# Glycine max LOC100776903, Aspartyl aminopeptidase

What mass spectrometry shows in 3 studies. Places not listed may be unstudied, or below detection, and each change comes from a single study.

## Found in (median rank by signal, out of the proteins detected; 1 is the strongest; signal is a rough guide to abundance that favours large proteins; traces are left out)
- alternative protein food — rank 1100 of 4300 (1 study)
- miso (microbial community with Glycine max) — rank 600 of 1200 (1 study)
- tofu — rank 880 of 1300 (1 study)
- root — rank 3000 of 5500 (1 study)